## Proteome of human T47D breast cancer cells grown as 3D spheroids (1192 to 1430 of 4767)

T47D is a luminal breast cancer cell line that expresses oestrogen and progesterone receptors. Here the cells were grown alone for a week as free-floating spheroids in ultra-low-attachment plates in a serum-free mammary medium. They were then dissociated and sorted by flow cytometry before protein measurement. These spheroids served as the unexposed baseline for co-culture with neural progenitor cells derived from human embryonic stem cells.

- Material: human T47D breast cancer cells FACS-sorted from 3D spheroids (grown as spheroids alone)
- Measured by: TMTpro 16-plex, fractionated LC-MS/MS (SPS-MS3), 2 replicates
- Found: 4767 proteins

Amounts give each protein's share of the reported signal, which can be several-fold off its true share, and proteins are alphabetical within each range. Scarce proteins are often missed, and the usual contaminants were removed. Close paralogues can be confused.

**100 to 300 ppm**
- AACS – Acetoacetyl-CoA synthetase
- ABHD11 – sn-1-specific diacylglycerol lipase ABHD11
- ACAA1 – 3-ketoacyl-CoA thiolase, peroxisomal
- ACAT2 – Acetyl-CoA acetyltransferase, cytosolic
- ACOX1 – Peroxisomal acyl-coenzyme A oxidase 1
- ACSL1 – Long-chain-fatty-acid--CoA ligase 1
- AGL – Glycogen debranching enzyme
- AHCYL1 – S-adenosylhomocysteine hydrolase-like protein 1
- AIMP2 – Aminoacyl tRNA synthase complex-interacting multifunctional protein 2
- ALDH1B1 – Aldehyde dehydrogenase X, mitochondrial
- ALYREF – THO complex subunit 4
- AMPD2 – AMP deaminase 2
- AP1M1 – AP-1 complex subunit mu-1
- AP3D1 – AP-3 complex subunit delta-1
- ARHGAP35 – Rho GTPase-activating protein 35
- ARL2 – ADP-ribosylation factor-like protein 2
- ARL8B – ADP-ribosylation factor-like protein 8B
- ARPC1B – Actin-related protein 2/3 complex subunit 1B
- ARPC4 – Actin-related protein 2/3 complex subunit 4
- ARPC5 – Actin-related protein 2/3 complex subunit 5
- ARPC5L – Actin-related protein 2/3 complex subunit 5-like protein
- ASH2L – Set1/Ash2 histone methyltransferase complex subunit ASH2
- ASL – Argininosuccinate lyase
- ATP6V1H – V-type proton ATPase subunit H
- BAIAP2 – BAR/IMD domain-containing adapter protein 2
- BCAR1 – Breast cancer anti-estrogen resistance protein 1
- BCAT2 – Branched-chain-amino-acid aminotransferase, mitochondrial
- BOP1 – Ribosome biogenesis protein BOP1
- BROX – BRO1 domain-containing protein BROX
- CAB39 – Calcium-binding protein 39
- CANX – Calnexin
- CCNK – Cyclin-K
- CDK12 – Cyclin-dependent kinase 12
- CDK2 – Cyclin-dependent kinase 2
- CFDP1 – Craniofacial development protein 1
- CHD3 – Chromodomain-helicase-DNA-binding protein 3
- CIAPIN1 – Anamorsin
- CLUH – Clustered mitochondria protein homolog
- CMBL – Carboxymethylenebutenolidase homolog
- CNOT3 – CCR4-NOT transcription complex subunit 3
- CNP – 2',3'-cyclic-nucleotide 3'-phosphodiesterase
- COG6 – Conserved oligomeric Golgi complex subunit 6
- COLGALT1 – Procollagen galactosyltransferase 1
- CPD – Carboxypeptidase D
- CPSF1 – Cleavage and polyadenylation specificity factor subunit 1
- CPSF2 – Cleavage and polyadenylation specificity factor subunit 2
- CPSF3 – Cleavage and polyadenylation specificity factor subunit 3
- CRNKL1 – Crooked neck-like protein 1
- CRYZ – Quinone oxidoreductase
- CSK – Tyrosine-protein kinase CSK
- CSTF1 – Cleavage stimulation factor subunit 1
- CTNNBL1 – Beta-catenin-like protein 1
- CTSB – Cathepsin B
- CYRIB – CYFIP-related Rac1 interactor B
- DARS2 – Aspartate--tRNA ligase, mitochondrial
- DAZAP1 – DAZ-associated protein 1
- DCAF7 – DDB1- and CUL4-associated factor 7
- DCTN2 – Dynactin subunit 2
- DDX19A – ATP-dependent RNA helicase DDX19A
- DDX27 – Probable ATP-dependent RNA helicase DDX27
- DEK – Protein DEK
- DENR – Density-regulated protein
- DIS3 – Exosome complex exonuclease RRP44
- DNAJC13 – DnaJ homolog subfamily C member 13
- DNAJC3 – DnaJ homolog subfamily C member 3
- DNAJC8 – DnaJ homolog subfamily C member 8
- DNPEP – Aspartyl aminopeptidase
- DOCK7 – Dedicator of cytokinesis protein 7
- ECI1 – Enoyl-CoA delta isomerase 1, mitochondrial
- EIF3K – Eukaryotic translation initiation factor 3 subunit K
- EIF5B – Eukaryotic translation initiation factor 5B
- ERAP1 – Endoplasmic reticulum aminopeptidase 1
- EXOSC10 – Exosome complex component 10
- FAM98B – Protein FAM98B
- FARSA – Phenylalanine--tRNA ligase alpha subunit
- FBL – rRNA 2'-O-methyltransferase fibrillarin
- FKBP2 – Peptidyl-prolyl cis-trans isomerase FKBP2
- FLAD1 – FAD synthase
- FUCA2 – Plasma alpha-L-fucosidase
- FXR2 – RNA-binding protein FXR2
- GIPC1 – PDZ domain-containing protein GIPC1
- GLO1 – Lactoylglutathione lyase
- GOLGA1 – Golgin subfamily A member 1
- GTF2F1 – General transcription factor IIF subunit 1
- H2AC25 – Histone H2A type 3
- HECTD1 – E3 ubiquitin-protein ligase HECTD1
- HIBCH – 3-hydroxyisobutyryl-CoA hydrolase, mitochondrial
- HMGB3 – High mobility group protein B3
- HNRNPA0 – Heterogeneous nuclear ribonucleoprotein A0
- HPRT1 – Hypoxanthine-guanine phosphoribosyltransferase
- HSF1 – Heat shock factor protein 1
- HSPBP1 – Hsp70-binding protein 1
- HTATSF1 – 17S U2 SnRNP complex component HTATSF1
- HTRA2 – Serine protease HTRA2, mitochondrial
- IMPDH1 – Inosine-5'-monophosphate dehydrogenase 1
- INPP4B – Inositol polyphosphate 4-phosphatase type II
- ISOC1 – Isochorismatase domain-containing protein 1
- IST1 – IST1 homolog
- ISYNA1 – Inositol-3-phosphate synthase 1
- ITGB1 – Integrin beta-1
- ITGB4 – Integrin beta-4
- KIAA1217 – Sickle tail protein homolog
- KLC4 – Kinesin light chain 4
- KYNU – Kynureninase
- LASP1 – LIM and SH3 domain protein 1
- LIG1 – DNA ligase 1
- LIG3 – DNA ligase 3
- LMO7 – LIM domain only protein 7
- LRRC47 – Leucine-rich repeat-containing protein 47
- LRRFIP1 – Leucine-rich repeat flightless-interacting protein 1
- LSM4 – U6 snRNA-associated Sm-like protein LSm4
- LUC7L2 – Putative RNA-binding protein Luc7-like 2
- LYPLA1 – Acyl-protein thioesterase 1
- MAD1L1 – Mitotic spindle assembly checkpoint protein MAD1
- MAP2K2 – Dual specificity mitogen-activated protein kinase kinase 2
- MEMO1 – Protein MEMO1
- MFAP1 – Microfibrillar-associated protein 1
- MPI – Mannose-6-phosphate isomerase
- MRPL1 – Large ribosomal subunit protein uL1m
- MRPL11 – Large ribosomal subunit protein uL11m
- MRPS22 – Small ribosomal subunit protein mS22
- MRPS23 – Small ribosomal subunit protein mS23
- MYO1B – Unconventional myosin-Ib
- NAA50 – N-alpha-acetyltransferase 50
- NAE1 – NEDD8-activating enzyme E1 regulatory subunit
- NAGLU – Alpha-N-acetylglucosaminidase
- NAPA – Alpha-soluble NSF attachment protein
- NAXE – NAD(P)H-hydrate epimerase
- NCBP1 – Nuclear cap-binding protein subunit 1
- NCKAP1 – Nck-associated protein 1
- NDUFS2 – NADH dehydrogenase [ubiquinone] iron-sulfur protein 2, mitochondrial
- NDUFV1 – NADH dehydrogenase [ubiquinone] flavoprotein 1, mitochondrial
- NEK9 – Serine/threonine-protein kinase Nek9
- NIBAN1 – Protein Niban 1
- NOP56 – Nucleolar protein 56
- NUP37 – Nucleoporin Nup37
- OXR1 – Oxidation resistance protein 1
- OXSR1 – Serine/threonine-protein kinase OSR1
- P4HA1 – Prolyl 4-hydroxylase subunit alpha-1
- PACSIN3 – Protein kinase C and casein kinase substrate in neurons protein 3
- PAPOLA – Poly(A) polymerase alpha
- PARD6B – Partitioning defective 6 homolog beta
- PDCD10 – Programmed cell death protein 10
- PDCD6 – Programmed cell death protein 6
- PDIA5 – Protein disulfide-isomerase A5
- PDLIM1 – PDZ and LIM domain protein 1
- PDLIM5 – PDZ and LIM domain protein 5
- PGM3 – Phosphoacetylglucosamine mutase
- PITPNA – Phosphatidylinositol transfer protein alpha isoform
- PITPNB – Phosphatidylinositol transfer protein beta isoform
- PKLR – Pyruvate kinase PKLR
- PKP3 – Plakophilin-3
- PLA2G15 – Lysosomal phospholipase A and acyltransferase
- PLAA – Phospholipase A-2-activating protein
- PLEKHF2 – Pleckstrin homology domain-containing family F member 2
- PMPCB – Mitochondrial-processing peptidase subunit beta
- PNPO – Pyridoxine-5'-phosphate oxidase
- PNPT1 – Polyribonucleotide nucleotidyltransferase 1, mitochondrial
- POLD1 – DNA polymerase delta catalytic subunit
- POLR1C – DNA-directed RNA polymerases I and III subunit RPAC1
- POLR2B – DNA-directed RNA polymerase II subunit RPB2
- PPFIA1 – Liprin-alpha-1
- PPFIBP1 – Liprin-beta-1
- PPID – Peptidyl-prolyl cis-trans isomerase D
- PPP3CB – Serine/threonine-protein phosphatase 2B catalytic subunit beta isoform
- PPP4R3A – Serine/threonine-protein phosphatase 4 regulatory subunit 3A
- PPT1 – Palmitoyl-protein thioesterase 1
- PRPSAP1 – Phosphoribosyl pyrophosphate synthase-associated protein 1
- PRRC2C – Protein PRRC2C
- PSMB2 – Proteasome subunit beta type-2
- PSMB7 – Proteasome subunit beta type-7
- RAB11B – Ras-related protein Rab-11B
- RAB2A – Ras-related protein Rab-2A
- RAB7A – Ras-related protein Rab-7a
- RABGAP1 – Rab GTPase-activating protein 1
- RANBP3 – Ran-binding protein 3
- RBM39 – RNA-binding protein 39
- RBM47 – RNA-binding protein 47
- RBM8A – RNA-binding protein 8A
- RCC1 – Regulator of chromosome condensation
- RCN2 – Reticulocalbin-2
- REEP5 – Receptor expression-enhancing protein 5
- RPA2 – Replication protein A 32 kDa subunit
- RPL12 – Large ribosomal subunit protein uL11
- RPL14 – Large ribosomal subunit protein eL14
- RPL19 – Large ribosomal subunit protein eL19
- RPL30 – Large ribosomal subunit protein eL30
- RPL32 – Large ribosomal subunit protein eL32
- RPS11 – Small ribosomal subunit protein uS17
- RPS20 – Small ribosomal subunit protein uS10
- SAFB – Scaffold attachment factor B1
- SAR1B – Small COPII coat GTPase SAR1B
- SEPTIN11 – Septin-11
- SERPINB9 – Serpin B9
- SMAP – Small acidic protein
- SMARCE1 – SWI/SNF-related matrix-associated actin-dependent regulator of chromatin subfamily E member 1
- SMCHD1 – Structural maintenance of chromosomes flexible hinge domain-containing protein 1
- SNRNP40 – U5 small nuclear ribonucleoprotein 40 kDa protein
- SNRPE – Small nuclear ribonucleoprotein E
- SNX17 – Sorting nexin-17
- SORD – Sorbitol dehydrogenase
- SPRYD4 – SPRY domain-containing protein 4
- SRP14 – Signal recognition particle 14 kDa protein
- SRSF5 – Serine/arginine-rich splicing factor 5
- SRSF6 – Serine/arginine-rich splicing factor 6
- SRSF8 – Serine/arginine-rich splicing factor 8
- STAT6 – Signal transducer and activator of transcription 6
- STUB1 – E3 ubiquitin-protein ligase CHIP
- SWAP70 – Switch-associated protein 70
- TARDBP – TAR DNA-binding protein 43
- TBCA – Tubulin-specific chaperone A
- TBCB – Tubulin-folding cofactor B
- TBL1XR1 – F-box-like/WD repeat-containing protein TBL1XR1
- TCOF1 – Treacle protein
- TFG – Protein TFG
- THUMPD1 – THUMP domain-containing protein 1
- THYN1 – Thymocyte nuclear protein 1
- TIMM44 – Mitochondrial import inner membrane translocase subunit TIM44
- TMF1 – TATA element modulatory factor
- TNS3 – Tensin-3
- TPM4 – Tropomyosin alpha-4 chain
- TRA2A – Transformer-2 protein homolog alpha
- TRAPPC4 – Trafficking protein particle complex subunit 4
- TSFM – Elongation factor Ts, mitochondrial
- TWF1 – Twinfilin-1
- TWF2 – Twinfilin-2
- UACA – Uveal autoantigen with coiled-coil domains and ankyrin repeats
- UBA5 – Ubiquitin-like modifier-activating enzyme 5
- UBE2Z – Ubiquitin-conjugating enzyme E2 Z
- UBE3A – Ubiquitin-protein ligase E3A
- UCHL3 – Ubiquitin carboxyl-terminal hydrolase isozyme L3
- USP8 – Ubiquitin carboxyl-terminal hydrolase 8
- VBP1 – Prefoldin subunit 3
- VDAC1 – Non-selective voltage-gated ion channel VDAC1
- VPS26B – Vacuolar protein sorting-associated protein 26B
- WDR18 – WD repeat-containing protein 18
- WDR26 – WD repeat-containing protein 26
- XPOT – Exportin-T
- ZC3H15 – Zinc finger CCCH domain-containing protein 15